# Ubiquitin-associated protein 2-like (UBAP2L) in Homo sapiens [Q14157] (entries 1 to 286 of 1147)

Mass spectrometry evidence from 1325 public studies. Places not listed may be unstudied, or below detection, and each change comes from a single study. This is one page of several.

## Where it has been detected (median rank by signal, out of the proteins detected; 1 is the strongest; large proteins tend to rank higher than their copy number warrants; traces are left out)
* cultured breast cell line	#27 of 6900 (1 study)
* NCI-H929 cells	#130 of 8500 (1 study)
* mammary xenograft tumor (Homo sapiens with Mus musculus)	#130 of 8100 (1 study)
* JJN-3 cells	#180 of 8400 (1 study)
* MCF7 and T47D cells	#170 of 7400 (1 study)
* LM2 cells	#200 of 7400 (1 study)
* iPSC-derived retinal pigment epithelium	#210 of 7600 (1 study)
* Patu-T cells	#160 of 2800 (1 study)
* D283 Med cells	#310 of 9600 (1 study)
* SCC13 cells	#220 of 4400 (1 study)
* metastatic pancreatic ductal adenocarcinoma tumor	#310 of 7000 (1 study)
* NB1 cells	#340 of 8300 (2 studies, 220 to 460)
* Flp-In 293 cells	#340 of 7700 (1 study)
* HEK293T cells (Homo sapiens with Severe acute respiratory syndrome coronavirus 2)	#280 of 5200 (1 study)
* chorionic villus	#110 of 680 (1 study)
* iPSC-derived neuronal cells	#360 of 7600 (1 study)
* Expi293F cells	#240 of 3400 (1 study)
* GSC456 glioblastoma stem cells	#360 of 7000 (1 study)
* SK-N-SH cells (Homo sapiens with Severe acute respiratory syndrome coronavirus 2)	#300 of 4600 (1 study)
* LM3 cells	#320 of 5300 (1 study)
* 293T cells (Homo sapiens with Severe acute respiratory syndrome coronavirus 2)	#390 of 7600 (1 study)
* BeWo b30 cells	#290 of 4000 (1 study)
* pericytes (Homo sapiens with Severe acute respiratory syndrome coronavirus 2)	#370 of 6500 (1 study)
* U1 cells (Homo sapiens with Human immunodeficiency virus 1)	#390 of 6400 (1 study)
* TIG-3 cells	#400 of 6700 (1 study)
* WM-266-4 cells	#240 of 2500 (1 study)
* neural retina	#140 of 810 (1 study)
* pericytes (Homo sapiens with Human immunodeficiency virus 1 with Severe acute respiratory syndrome coronavirus 2)	#400 of 6500 (1 study)
* OCI-Ly1 cells	#440 of 7900 (1 study)
* iPSC-derived neural cells	#470 of 8300 (1 study)
* 1BR3-hTERT cells	#450 of 7400 (1 study)
* NT2-D1 cells	#370 of 4800 (1 study)
* RERF-LC-KJ cells	#300 of 3300 (1 study)
* cancer cell lines	#450 of 6900 (2 studies, 430 to 480)
* naive pluripotent stem cells	#360 of 4300 (1 study)
* LNCaP AI cells	#460 of 6700 (1 study)
* SNU-C5 cells (Homo sapiens with Escherichia coli)	#530 of 9100 (1 study)
* NCI-H1568 cells	#480 of 7200 (1 study)
* embryoid bodies	#480 of 7200 (1 study)
* HLE-B3 cells	#390 of 4600 (1 study)
* SNU-C5 cells	#510 of 8000 (1 study)
* trophectoderm stem cells	#320 of 3000 (1 study)
* RC-K8 cells	#520 of 7800 (1 study)
* KBM-7 cells	#520 of 7500 (1 study)
* C-28/I2 cells	#370 of 3800 (1 study)
* ovarian clear cell carcinoma cells	#480 of 6100 (1 study)
* tumor	#480 of 6200 (1 study)
* AC16 cells (Homo sapiens with Severe acute respiratory syndrome coronavirus 2)	#430 of 4400 (1 study)
* osteosarcoma cells	#540 of 7100 (1 study)
* 1321N1 cells	#680 of 11000 (1 study)
* HCCLM3 cells	#500 of 5800 (1 study)
* Ewing sarcoma cells	#560 of 7300 (1 study)
* Calu-3 cells	#570 of 7400 (2 studies, 200 to 940)
* Huh7 cells (Homo sapiens with Severe acute respiratory syndrome coronavirus 2)	#510 of 5900 (2 studies, 510 to 520)
* A375R cells	#500 of 5600 (1 study)
* luminal progenitor cells	#520 of 5800 (1 study)
* mesangial cells	#570 of 6800 (1 study)
* hTERT RPE-1 cells	#580 of 7100 (3 studies, 360 to 1600)
* SK-N-SH cells (Homo sapiens with West Nile virus)	#400 of 3200 (1 study)
* bone marrow mesenchymal stem cells	#590 of 7100 (1 study)
* MRC-5 cells (Homo sapiens with Simian adenovirus Y25 with Severe acute respiratory syndrome coronavirus 2)	#540 of 5900 (1 study)
* NALM-6 cells	#640 of 8100 (1 study)
* 293T cells	#520 of 5400 (2 studies, 390 to 660)
* HCA2 fibroblasts	#320 of 2000 (1 study)
* NT2 cells	#560 of 6100 (2 studies, 320 to 800)
* lymphoblastoid cells	#430 of 3600 (2 studies, 380 to 490)
* kidney tubular epithelial cells	#700 of 9200 (1 study)
* giant cell tumor of bone cells	#610 of 7000 (1 study)
* HFE145 cells	#360 of 2400 (1 study)
* KMS-34 cells	#510 of 4700 (1 study)
* A-498 cells	#550 of 5300 (2 studies, 520 to 590)
* SK-N-BE(2) cells	#620 of 6600 (2 studies, 610 to 620)
* aortic smooth muscle cells	#560 of 5300 (1 study)
* MOLT-4 cells	#570 of 5600 (2 studies, 470 to 680)
* HEK293T cells	#530 of 4700 (50 studies, middle half 440 to 780)
* fibroblasts (Homo sapiens with human cytomegalovirus)	#630 of 6600 (1 study)
* HaCaT cells (Homo sapiens with Human alphaherpesvirus 1)	#590 of 5800 (1 study)
* fibroblasts (Homo sapiens with Murine respirovirus)	#660 of 7300 (1 study)
* HAP1 cells	#650 of 7100 (11 studies, middle half 470 to 1200)
* pancreatic cancer cell lines	#460 of 3500 (1 study)
* BLM cells	#690 of 7700 (1 study)
* OCI-AML5 cells	#610 of 5900 (1 study)
* neuroblastoma cells	#420 of 2700 (2 studies, 400 to 430)
* MEL202 R625G-DEG cells	#710 of 7900 (1 study)
* SK-MEL-147 cells	#720 of 8000 (1 study)
* LS180 cells	#840 of 11000 (1 study)
* MDA-MB-231-LM2 cells	#600 of 5600 (1 study)
* telencephalic organoids	#620 of 5900 (1 study)
* IMR-32 cells	#460 of 3200 (1 study)
* DKFZ-BT40 cells	#620 of 5600 (1 study)
* H9 embryonic stem cells	#550 of 4600 (1 study)
* embryonic stem cells	#690 of 7100 (6 studies, 360 to 1200)
* SK-N-SH cells (Homo sapiens with Japanese encephalitis virus)	#470 of 3200 (1 study)
* UT-7 cells	#630 of 5900 (1 study)
* A2780 cells	#650 of 6100 (4 studies, 120 to 960)
* KM12L4a cells	#630 of 5600 (1 study)
* PLB-985 cells	#640 of 5900 (1 study)
* HK-2 cells (Homo sapiens with Severe acute respiratory syndrome coronavirus 2)	#550 of 4300 (1 study)
* SCaBER cells	#620 of 5400 (1 study)
* lymphoma cell lines	#800 of 9100 (1 study)
* urothelial cells	#730 of 7500 (1 study)
* MD55A3 cells	#740 of 7700 (1 study)
* A549-hACE2 cells (Homo sapiens with Severe acute respiratory syndrome coronavirus 2)	#690 of 6700 (1 study)
* HCT-15 cells	#650 of 5900 (2 studies, 300 to 990)
* urothelial cells (Homo sapiens with BK polyomavirus)	#730 of 7500 (1 study)
* THP-1 cells (Homo sapiens with Mycobacterium marinum)	#470 of 3100 (1 study)
* induced pluripotent stem cells	#710 of 7000 (20 studies, middle half 520 to 1000)
* SUIT-2.028 cells	#360 of 1700 (1 study)
* PL-21 cells	#650 of 5700 (1 study)
* A375 cells	#630 of 5500 (15 studies, middle half 500 to 790)
* T-REx-293 cells	#720 of 7100 (2 studies, 410 to 1000)
* breast cell lines	#420 of 2300 (1 study)
* A549-hACE2 cells	#710 of 6700 (1 study)
* SIG-M5 cells	#660 of 5800 (1 study)
* HCT116 cells	#620 of 5100 (34 studies, middle half 450 to 800)
* SH-SY5Y cells	#740 of 7100 (16 studies, middle half 540 to 830)
* prostate cancer cells	#740 of 7100 (3 studies, 220 to 910)
* SK-N-BE(2)-C cells	#600 of 4700 (1 study)
* RKO cells	#640 of 5200 (9 studies, middle half 520 to 690)
* retinal pigment epithelium	#740 of 7100 (1 study)
* ALL-SIL cells	#510 of 3300 (1 study)
* Hep3B2.1-7 cells	#720 of 6600 (1 study)
* A549 cells (Homo sapiens with Simian adenovirus Y25 with Severe acute respiratory syndrome coronavirus 2)	#710 of 6400 (1 study)
* Huh7 cells (Homo sapiens with SARS coronavirus)	#710 of 6500 (1 study)
* WPMY-1 cells	#490 of 3100 (1 study)
* WaGa cells (Homo sapiens with Merkel cell polyomavirus)	#580 of 4200 (1 study)
* iPS cells	#520 of 3400 (5 studies, 460 to 940)
* Huh1 cells	#690 of 5900 (2 studies, 460 to 920)
* KM12 cells	#670 of 5500 (2 studies, 500 to 830)
* ACHN cells	#530 of 3400 (1 study)
* bladder cancer cell lines	#630 of 4900 (1 study)
* HFFF-TERT fibroblasts	#760 of 6900 (2 studies, 530 to 980)
* renal proximal tubular epithelial cells	#790 of 7500 (1 study)
* TT cells	#820 of 8100 (1 study)
* SK-MEL-239 cells	#620 of 4700 (1 study)
* BxPC-3 cells	#530 of 3300 (3 studies, 520 to 750)
* HFFF-TERT fibroblasts (Homo sapiens with Vaccinia virus)	#760 of 6900 (2 studies, 510 to 1000)
* renal proximal tubular epithelial cells (Homo sapiens with BK polyomavirus)	#800 of 7500 (1 study)
* Flp-In T-REx 293 cells	#840 of 8300 (1 study)
* NCM460 cells	#340 of 1300 (1 study)
* SK-N-BE(2) cells (Homo sapiens with Human alphaherpesvirus 3)	#690 of 5600 (1 study)
* K029A cells	#750 of 6600 (1 study)
* SET-2 cells	#710 of 5900 (1 study)
* SW1990 cells	#790 of 7000 (1 study)
* ERα-CALUX cells	#650 of 4700 (1 study)
* COR-L24 cells	#870 of 8500 (1 study)
* A1847 cells	#620 of 4400 (1 study)
* endothelial cells	#620 of 4300 (1 study)
* colon cancer cells	#740 of 6100 (1 study)
* MOLT-16 cells	#550 of 3400 (1 study)
* ES-2 cells	#660 of 4800 (1 study)
* HBEC3-KT cells	#650 of 4600 (1 study)
* dermal lymphatic endothelial cells	#650 of 4600 (1 study)
* SK-BR-3 cells	#720 of 5600 (3 studies, 450 to 720)
* NCI-H838 cells	#540 of 3100 (1 study)
* pericytes	#780 of 6500 (1 study)
* MCF7-TR cells	#340 of 1300 (1 study)
* P12-ICHIKAWA cells	#560 of 3300 (1 study)
* BT-549 cells	#740 of 5900 (4 studies, 530 to 1200)
* U937 cells	#710 of 5400 (6 studies, 410 to 1700)
* intrahepatic cholangiocarcinoma cell lines	#500 of 2700 (1 study)
* neurons	#740 of 5800 (1 study)
* HT-29 cells	#840 of 7500 (5 studies, 560 to 1200)
* HUVEC-CS cells	#750 of 5900 (1 study)
* Mono-Mac-6 cells	#760 of 6000 (1 study)
* BJ-5ta cells	#790 of 6400 (1 study)
* GP2d cells	#780 of 6200 (1 study)
* HUVEC	#770 of 6000 (7 studies, 140 to 1600)
* H226 cells	#560 of 3100 (1 study)
* SKM-1 cells	#770 of 6000 (1 study)
* meibomian gland carcinoma cells	#610 of 3800 (1 study)
* SUM159PT cells	#740 of 5600 (6 studies, 370 to 3000)
* IGROV1 cells	#720 of 5200 (1 study)
* PEER cells	#580 of 3400 (1 study)
* bronchial epithelial cells (Homo sapiens with Severe acute respiratory syndrome coronavirus 2)	#740 of 5400 (1 study)
* olfactory neuroepithelial cells	#550 of 2900 (1 study)
* 22Rv1 cells	#720 of 5100 (9 studies, middle half 570 to 800)
* MDA-MB-468 cells	#760 of 5600 (5 studies, 480 to 1000)
* NBL-S cells	#630 of 3900 (1 study)
* double-positive cells	#770 of 5800 (1 study)
* DKFZ-BT66 cells	#770 of 5700 (1 study)
* dermal microvascular endothelial cells	#840 of 6700 (2 studies, 520 to 1100)
* CCRF-CEM cells	#620 of 3600 (1 study)
* A431/CCKBR cells	#610 of 3500 (1 study)
* RS4;11 cells	#780 of 5800 (1 study)
* HEK293 Flp-In cells	#940 of 8400 (1 study)
* SNU-423 cells	#840 of 6600 (1 study)
* PeTa cells	#620 of 3700 (1 study)
* SeAx cells	#610 of 3500 (1 study)
* synovial fibroblasts	#660 of 4100 (2 studies, 260 to 1100)
* Panc 10.05 cells	#760 of 5500 (1 study)
* SK-MEL-28 cells	#860 of 7000 (2 studies, 640 to 1100)
* motor cortex	#570 of 3000 (1 study)
* bronchial epithelial cells (Homo sapiens with Severe acute respiratory syndrome-related coronavirus)	#760 of 5400 (1 study)
* LS1034 cells	#920 of 7900 (1 study)
* Calu-3 cells (Homo sapiens with Severe acute respiratory syndrome coronavirus 2)	#900 of 7400 (4 studies, 210 to 1100)
* LOUCY cells	#630 of 3600 (1 study)
* gastric cancer cell lines	#910 of 7500 (1 study)
* NCI-H1975 cells	#780 of 5500 (2 studies, 770 to 780)
* HFFF2 cells	#860 of 6700 (1 study)
* SK-N-SH cells	#600 of 3300 (1 study)
* 143B cells	#700 of 4500 (1 study)
* HPNE cells	#740 of 4900 (1 study)
* coronary artery endothelial cells	#660 of 3900 (4 studies, 430 to 1000)
* SKOV3-IP1 cells	#840 of 6300 (1 study)
* SW48 cells	#610 of 3400 (1 study)
* N/TERT keratinocytes	#720 of 4700 (1 study)
* WM239A cells	#900 of 7200 (1 study)
* T-ALL cells	#730 of 4800 (2 studies, 480 to 980)
* MCF10A cells	#620 of 3400 (11 studies, middle half 550 to 1100)
* low-grade serous ovarian carcinoma cell lines	#790 of 5500 (1 study)
* U2OS cells	#770 of 5200 (18 studies, middle half 600 to 1100)
* OVCAR-8 cells	#830 of 6000 (3 studies, 450 to 830)
* KG-1a cells	#820 of 6000 (1 study)
* HEK293 cells	#800 of 5500 (51 studies, middle half 580 to 1200)
* RPMI-8226 cells	#750 of 4900 (3 studies, 450 to 1200)
* RPE1 cells	#660 of 3800 (4 studies, 560 to 1500)
* MKN45 cells	#530 of 2400 (1 study)
* ECRF24 cells	#620 of 3300 (1 study)
* HGEK-16 gingival keratinocytes (Homo sapiens with Aggregatibacter aphrophilus with Aggregatibacter actinomycetemcomitans)	#620 of 3300 (1 study)
* MM.1S cells	#810 of 5600 (8 studies, middle half 700 to 1000)
* pancreatic neuroendocrine neoplasm	#900 of 7000 (1 study)
* EOL-1 cells	#830 of 5900 (1 study)
* A549 cells	#860 of 6200 (32 studies, middle half 700 to 1200)
* SU.86.86 cells	#970 of 7900 (1 study)
* LP-1 cells	#990 of 8100 (1 study)
* AMO-1 cells	#690 of 3900 (2 studies, 610 to 770)
* metastatic tumor	#500 of 2100 (1 study)
* hematopoietic stem cells	#650 of 3500 (1 study)
* T24 cells	#730 of 4400 (4 studies, 470 to 1400)
* BT40 cells	#750 of 4600 (1 study)
* RPTEC/TERT1 cells	#640 of 3300 (2 studies, 610 to 670)
* HD-MB03 cells	#730 of 4300 (2 studies, 520 to 940)
* 451Lu cells	#700 of 4000 (1 study)
* NCI-H23 cells	#820 of 5400 (2 studies, 650 to 990)
* HEL92.1.7 cells	#850 of 5800 (1 study)
* HPB-ALL cells	#640 of 3200 (1 study)
* MRC-5 cells	#770 of 4700 (2 studies, 540 to 1000)
* MDA-MB-231 cells	#730 of 4100 (40 studies, middle half 540 to 1100)
* EGI-1 cells	#860 of 5800 (1 study)
* cancer-associated fibroblasts	#920 of 6700 (2 studies, 510 to 1300)
* MM6 cells	#870 of 5900 (1 study)
* astrocytes (Homo sapiens with Severe acute respiratory syndrome coronavirus 2)	#840 of 5600 (1 study)
* HMy2.C1R cells	#1000 of 7700 (1 study)
* T47D cells	#750 of 4300 (8 studies, middle half 630 to 980)
* SiHa cells (Homo sapiens with Human papillomavirus type 16)	#720 of 3900 (1 study)
* KG-1 cells	#890 of 6000 (1 study)
* A549-ACE2 cells (Homo sapiens with Severe acute respiratory syndrome coronavirus 2)	#870 of 5700 (3 studies, 570 to 1200)
* SEM cells	#1000 of 8100 (1 study)
* MIA PaCa-2 cells	#820 of 5100 (13 studies, middle half 610 to 860)
* lung microvascular endothelial cells	#780 of 4600 (1 study)
* OPM-2 cells	#1000 of 8100 (1 study)
* MDA-MB-436 cells	#470 of 1600 (1 study)
* MelJuSo cells	#820 of 5000 (2 studies, 760 to 880)
* NCI-H1650 cells	#670 of 3300 (1 study)
* Jurkat cells	#920 of 6200 (17 studies, middle half 640 to 1200)
* RD cells	#1000 of 7700 (2 studies, 940 to 1100)
* OMM2.5 cells	#670 of 3400 (1 study)
* dental pulp stem cells	#770 of 4400 (1 study)
* bronchial epithelial cells	#710 of 3700 (3 studies, 520 to 1200)
* ChiPS4 cells	#720 of 3900 (1 study)
* Huh7 cells	#970 of 6900 (13 studies, middle half 680 to 1400)
* OCI-AML3 cells	#770 of 4300 (3 studies, 580 to 1100)
* SF188 cells	#610 of 2800 (1 study)
* PNT1A cells	#850 of 5300 (1 study)
* MNT-1 cells	#890 of 5800 (2 studies, 710 to 1100)
* HGEK-16 gingival keratinocytes	#650 of 3100 (1 study)
* neural stem cell spheroids	#610 of 2600 (1 study)
* A549 cells (Homo sapiens with Influenza A virus)	#990 of 7100 (4 studies, 740 to 1400)
* stem cell-derived cerebral organoids	#880 of 5600 (1 study)
* H1944 cells	#610 of 2700 (1 study)
* K562 cells	#920 of 5900 (23 studies, middle half 750 to 1400)
* LNCaP cells	#750 of 4000 (7 studies, 260 to 1700)
* KARPAS-45 cells	#690 of 3400 (1 study)
* DLD-1 cells	#740 of 3800 (9 studies, middle half 640 to 1000)
* neural progenitor cells	#970 of 6500 (4 studies, 570 to 1200)
* TEX cells	#980 of 6800 (1 study)
* OVSAHO cells	#850 of 5000 (1 study)
* A549 cells (Homo sapiens with Severe acute respiratory syndrome coronavirus 2)	#770 of 4100 (4 studies, 650 to 1300)
* iPSC-derived cardiomyocyte differentiation culture	#790 of 4400 (1 study)
* HPDE cells	#610 of 2500 (1 study)
* SD-1 cells	#910 of 5700 (1 study)
* THP-1 cells	#790 of 4200 (18 studies, middle half 500 to 1100)
* HSB-2 cells	#700 of 3300 (1 study)
* cardiac fibroblasts	#690 of 3200 (2 studies, 620 to 760)
* cholangiocytes	#1100 of 7500 (1 study)